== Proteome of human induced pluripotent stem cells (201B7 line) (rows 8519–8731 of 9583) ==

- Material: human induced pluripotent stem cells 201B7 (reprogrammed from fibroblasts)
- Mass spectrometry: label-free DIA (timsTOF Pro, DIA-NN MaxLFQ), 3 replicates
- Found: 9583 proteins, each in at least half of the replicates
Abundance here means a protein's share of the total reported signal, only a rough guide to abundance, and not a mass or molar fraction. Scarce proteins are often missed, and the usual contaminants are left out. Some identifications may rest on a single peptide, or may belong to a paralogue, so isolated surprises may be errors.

Rank,Gene,Description,Amount (ppm)
8519,TEDC2,Tubulin epsilon and delta complex protein 2,6
8520,HUS1B,Checkpoint protein HUS1B,6
8521,IKZF5,Zinc finger protein Pegasus,6
8522,GFOD2,Glucose-fructose oxidoreductase domain-containing protein 2,6
8523,SLC25A32,Solute carrier family 25 member 32,6
8524,DNAJC24,DnaJ homolog subfamily C member 24,6
8525,STBD1,Starch-binding domain-containing protein 1,5.9
8526,C19orf47,Uncharacterized protein C19orf47,5.9
8527,CEP95,Centrosomal protein of 95 kDa,5.9
8528,GTDC1,tRNA-queuosine alpha-mannosyltransferase,5.9
8529,SNAPC1,snRNA-activating protein complex subunit 1,5.9
8530,AGO3,Protein argonaute-3,5.9
8531,HLA-E,"HLA class I histocompatibility antigen, alpha chain E",5.9
8532,SGCE,Epsilon-sarcoglycan,5.9
8533,TBC1D8,TBC1 domain family member 8,5.9
8534,SYT7,Synaptotagmin-7,5.9
8535,FRMD4B,FERM domain-containing protein 4B,5.9
8536,RCBTB2,RCC1 and BTB domain-containing protein 2,5.9
8537,RTN1,Reticulon-1,5.9
8538,ZNF335,Zinc finger protein 335,5.9
8539,TEAD2,Transcriptional enhancer factor TEF-4,5.9
8540,MBNL3,Muscleblind-like protein 3,5.9
8541,B9D2,B9 domain-containing protein 2,5.9
8542,ZNF136,Zinc finger protein 136,5.9
8543,PTEN,"Phosphatidylinositol 3,4,5-trisphosphate 3-phosphatase and dual-specificity protein phosphatase PTEN",5.9
8544,SYTL2,Synaptotagmin-like protein 2,5.9
8545,EDARADD,Ectodysplasin-A receptor-associated adapter protein,5.9
8546,MFSD8,Major facilitator superfamily domain-containing protein 8,5.9
8547,ATP9A,Probable phospholipid-transporting ATPase IIA,5.9
8548,PLEKHA3,Pleckstrin homology domain-containing family A member 3,5.9
8549,FUT10,GDP-fucose protein O-fucosyltransferase 3,5.9
8550,CEACAM20,Cell adhesion molecule CEACAM20,5.9
8551,MAPK12,Mitogen-activated protein kinase 12,5.9
8552,CELSR1,Cadherin EGF LAG seven-pass G-type receptor 1,5.9
8553,SMIM19,Small integral membrane protein 19,5.9
8554,MYL5,Myosin light chain 5,5.9
8555,COA8,Cytochrome c oxidase assembly factor 8,5.9
8556,NAALAD2,N-acetylated-alpha-linked acidic dipeptidase 2,5.9
8557,PTPN18,Tyrosine-protein phosphatase non-receptor type 18,5.9
8558,MED13L,Mediator of RNA polymerase II transcription subunit 13-like,5.9
8559,FAM111B,Serine protease FAM111B,5.9
8560,RIMS2,Regulating synaptic membrane exocytosis protein 2,5.9
8561,GABRB1,Gamma-aminobutyric acid receptor subunit beta-1,5.9
8562,RARG,Retinoic acid receptor gamma,5.9
8563,TMEM120B,Transmembrane protein 120B,5.9
8564,PXK,PX domain-containing protein kinase-like protein,5.8
8565,ZNF585A,Zinc finger protein 585A,5.8
8566,FBXL4,F-box/LRR-repeat protein 4,5.8
8567,KCNV1,Potassium voltage-gated channel subfamily V member 1,5.8
8568,SH3RF1,E3 ubiquitin-protein ligase SH3RF1,5.8
8569,NUDT8,Mitochondrial coenzyme A diphosphatase NUDT8,5.8
8570,ZNF580,Zinc finger protein 580,5.8
8571,ST7,Suppressor of tumorigenicity 7 protein,5.8
8572,RIMS1,Regulating synaptic membrane exocytosis protein 1,5.8
8573,KIAA0586,Protein TALPID3,5.8
8574,GALNT10,Polypeptide N-acetylgalactosaminyltransferase 10,5.8
8575,CDC25A,M-phase inducer phosphatase 1,5.8
8576,ZBTB46,Zinc finger and BTB domain-containing protein 46,5.8
8577,PLEKHB2,Pleckstrin homology domain-containing family B member 2,5.8
8578,PNPLA5,Patatin-like phospholipase domain-containing protein 5,5.8
8579,TBC1D8B,TBC1 domain family member 8B,5.8
8580,ANKRD13A,Ankyrin repeat domain-containing protein 13A,5.8
8581,MYO18B,Unconventional myosin-XVIIIb,5.8
8582,ARL4C,ADP-ribosylation factor-like protein 4C,5.8
8583,ZIK1,Zinc finger protein interacting with ribonucleoprotein K,5.8
8584,NR4A1,Nuclear receptor subfamily 4immunitygroup A member 1,5.8
8585,PRORP,Mitochondrial ribonuclease P catalytic subunit,5.7
8586,FZD3,Frizzled-3,5.7
8587,NCOA3,Nuclear receptor coactivator 3,5.7
8588,AXIN1,Axin-1,5.7
8589,PKDCC,Extracellular tyrosine-protein kinase PKDCC,5.7
8590,ZSCAN21,Zinc finger and SCAN domain-containing protein 21,5.7
8591,ZNF784,Zinc finger protein 784,5.7
8592,CASD1,N-acetylneuraminate (7)9-O-acetyltransferase,5.7
8593,CFAP418,Cilia- and flagella-associated protein 418,5.7
8594,TUBD1,Tubulin delta chain,5.7
8595,MARVELD2,MARVEL domain-containing protein 2,5.7
8596,ANGEL1,Protein angel homolog 1,5.7
8597,AMOTL1,Angiomotin-like protein 1,5.7
8598,BTBD17,BTB/POZ domain-containing protein 17,5.7
8599,ZNF430,Zinc finger protein 430,5.7
8600,PLEKHO1,Pleckstrin homology domain-containing family O member 1,5.7
8601,TRIM39,E3 ubiquitin-protein ligase TRIM39,5.7
8602,TRAF7,E3 ubiquitin-protein ligase TRAF7,5.7
8603,DGAT1,Diacylglycerol O-acyltransferase 1,5.7
8604,SMPD1,Sphingomyelin phosphodiesterase,5.7
8605,SERAC1,Protein SERAC1,5.7
8606,ZBED4,Zinc finger BED domain-containing protein 4,5.6
8607,EFHC1,EF-hand domain-containing protein 1,5.6
8608,AMPD1,AMP deaminase 1,5.6
8609,SOX11,Transcription factor SOX-11,5.6
8610,SPIDR,DNA repair-scaffolding protein,5.6
8611,TSPAN2,Tetraspanin-2,5.6
8612,CDC42EP1,Cdc42 effector protein 1,5.6
8613,USHBP1,Harmonin-binding protein USHBP1,5.6
8614,ADGRB2,Adhesion G protein-coupled receptor B2,5.6
8615,DVL1,Segment polarity protein dishevelled homolog DVL-1,5.6
8616,LTBP4,Latent-transforming growth factor beta-binding protein 4,5.6
8617,MXD3,Max dimerization protein 3,5.6
8618,SIAE,Sialate O-acetylesterase,5.6
8619,MTFR2,Mitochondrial fission regulator 2,5.6
8620,UBTD2,Ubiquitin domain-containing protein 2,5.6
8621,NMRK1,Nicotinamide riboside kinase 1,5.6
8622,CIBAR1,CBY1-interacting BAR domain-containing protein 1,5.6
8623,MYOM2,Myomesin-2,5.6
8624,PCDHB14,Protocadherin beta-14,5.6
8625,FSBP,Fibrinogen silencer-binding protein,5.6
8626,MAPT,Microtubule-associated protein tau,5.6
8627,TBC1D2B,TBC1 domain family member 2B,5.6
8628,TLCD3B,Ceramide synthase,5.6
8629,PSMB9,Proteasome subunit beta type-9,5.6
8630,CNST,Consortin,5.6
8631,TRIM72,Tripartite motif-containing protein 72,5.5
8632,ARL6IP4,ADP-ribosylation factor-like protein 6-interacting protein 4,5.5
8633,MAP3K14,Mitogen-activated protein kinase kinase kinase 14,5.5
8634,KRTCAP3,Keratinocyte-associated protein 3,5.5
8635,MAGEH1,Melanoma-associated antigen H1,5.5
8636,IPPK,Inositol-pentakisphosphate 2-kinase,5.5
8637,RBAK,RB-associated KRAB zinc finger protein,5.5
8638,ACSM3,"Acyl-coenzyme A synthetase ACSM3, mitochondrial",5.5
8639,SEMA6C,Semaphorin-6C,5.5
8640,ARHGEF28,Rho guanine nucleotide exchange factor 28,5.5
8641,NDEL1,Nuclear distribution protein nudE-like 1,5.5
8642,KXD1,KxDL motif-containing protein 1,5.5
8643,CEP70,Centrosomal protein of 70 kDa,5.5
8644,SLC25A38,Mitochondrial glycine transporter,5.5
8645,THBS2,Thrombospondin-2,5.5
8646,SCAPER,S phase cyclin A-associated protein in the endoplasmic reticulum,5.4
8647,NRTN,Neurturin,5.4
8648,IL10RB,Interleukin-10 receptor subunit beta,5.4
8649,EFCC1,EF-hand and coiled-coil domain-containing protein 1,5.4
8650,GALNT16,Polypeptide N-acetylgalactosaminyltransferase 16,5.4
8651,CCDC27,Coiled-coil domain-containing protein 27,5.4
8652,FRMD4A,FERM domain-containing protein 4A,5.4
8653,PHKA1,"Phosphorylase b kinase regulatory subunit alpha, skeletal muscle isoform",5.4
8654,CENPL,Centromere protein L,5.4
8655,HECA,Headcase protein homolog,5.4
8656,TCTN2,Tectonic-2,5.4
8657,SCLT1,Sodium channel and clathrin linker 1,5.4
8658,PPP1R17,Protein phosphatase 1 regulatory subunit 17,5.4
8659,SNRK,SNF-related serine/threonine-protein kinase,5.4
8660,RNF168,E3 ubiquitin-protein ligase RNF168,5.4
8661,NUDT19,Acyl-coenzyme A diphosphatase NUDT19,5.4
8662,NHSL2,NHS-like protein 2,5.4
8663,ZNF709,Zinc finger protein 709,5.4
8664,INA,Alpha-internexin,5.4
8665,LEPROT,Leptin receptor gene-related protein,5.4
8666,CPTP,Ceramide-1-phosphate transfer protein,5.4
8667,ING2,Inhibitor of growth protein 2,5.4
8668,TOB2,Protein Tob2,5.4
8669,UNC5B,Netrin receptor UNC5B,5.3
8670,DPP6,A-type potassium channel modulatory protein DPP6,5.3
8671,REEP2,Receptor expression-enhancing protein 2,5.3
8672,STX16,Syntaxin-16,5.3
8673,PIGL,N-acetylglucosaminyl-phosphatidylinositol de-N-acetylase,5.3
8674,PCLO,Protein piccolo,5.3
8675,ZNF607,Zinc finger protein 607,5.3
8676,HS6ST1,Heparan-sulfate 6-O-sulfotransferase 1,5.3
8677,PTPA,Serine/threonine-protein phosphatase 2A activator,5.3
8678,INHBE,Inhibin beta E chain,5.3
8679,TNFAIP8L1,Tumor necrosis factor alpha-induced protein 8-like protein 1,5.3
8680,BTBD3,BTB/POZ domain-containing protein 3,5.3
8681,ANKRD35,Ankyrin repeat domain-containing protein 35,5.3
8682,TMEM9,Proton-transporting V-type ATPase complex assembly regulator TMEM9,5.3
8683,SHISA2,Protein shisa-2 homolog,5.3
8684,NAA80,N-alpha-acetyltransferase 80,5.3
8685,KNDC1,Kinase non-catalytic C-lobe domain-containing protein 1,5.3
8686,ZNF669,Zinc finger protein 669,5.3
8687,ZNF765,Zinc finger protein 765,5.3
8688,IL17RD,Interleukin-17 receptor D,5.3
8689,VWA1,von Willebrand factor A domain-containing protein 1,5.3
8690,ZNF766,Zinc finger protein 766,5.3
8691,SMUG1,Single-strand selective monofunctional uracil DNA glycosylase,5.3
8692,SMURF2,E3 ubiquitin-protein ligase SMURF2,5.3
8693,NPTX2,Neuronal pentraxin-2,5.3
8694,MIB2,E3 ubiquitin-protein ligase MIB2,5.3
8695,TUBAL3,Tubulin alpha chain-like 3,5.3
8696,NFE2L1,Endoplasmic reticulum membrane sensor NFE2L1,5.3
8697,ZNF845,Zinc finger protein 845,5.3
8698,LRTM2,Leucine-rich repeat and transmembrane domain-containing protein 2,5.3
8699,JOSD2,Josephin-2,5.3
8700,AGFG2,Arf-GAP domain and FG repeat-containing protein 2,5.3
8701,SYT11,Synaptotagmin-11,5.3
8702,SCNM1,Sodium channel modifier 1,5.3
8703,ZFP3,Zinc finger protein 3 homolog,5.2
8704,CRB3,Protein crumbs homolog 3,5.2
8705,DGKQ,Diacylglycerol kinase theta,5.2
8706,C14orf93,Uncharacterized protein C14orf93,5.2
8707,ZNF354C,Zinc finger protein 354C,5.2
8708,NPHP3,Nephrocystin-3,5.2
8709,TBCCD1,TBCC domain-containing protein 1,5.2
8710,C2orf74,Uncharacterized protein C2orf74,5.2
8711,CNTN4,Contactin-4,5.2
8712,ATP23,Mitochondrial inner membrane protease ATP23 homolog,5.2
8713,SIDT2,SID1 transmembrane family member 2,5.2
8714,FBH1,F-box DNA helicase 1,5.2
8715,TRPM4,Transient receptor potential cation channel subfamily M member 4,5.2
8716,GRAMD4,GRAM domain-containing protein 4,5.2
8717,PROSER3,Proline and serine-rich protein 3,5.2
8718,SETD1B,Histone-lysine N-methyltransferase SETD1B,5.2
8719,LRRC72,Leucine-rich repeat-containing protein 72,5.2
8720,C5orf47,Uncharacterized protein C5orf47,5.2
8721,RAP2A,Ras-related protein Rap-2a,5.2
8722,CDK14,Cyclin-dependent kinase 14,5.2
8723,RPL39L,Ribosomal protein eL39-like 2,5.2
8724,PIGM,"GPI alpha-1,4-mannosyltransferase I, catalytic subunit",5.1
8725,TIGD1,Tigger transposable element-derived protein 1,5.1
8726,HSP90B2P,Putative endoplasmin-like protein,5.1
8727,NFIL3,Nuclear factor interleukin-3-regulated protein,5.1
8728,PCSK9,Proprotein convertase subtilisin/kexin type 9,5.1
8729,MYO10,Unconventional myosin-X,5.1
8730,ZNF329,Zinc finger protein 329,5.1
8731,RIPK4,Receptor-interacting serine/threonine-protein kinase 4,5.1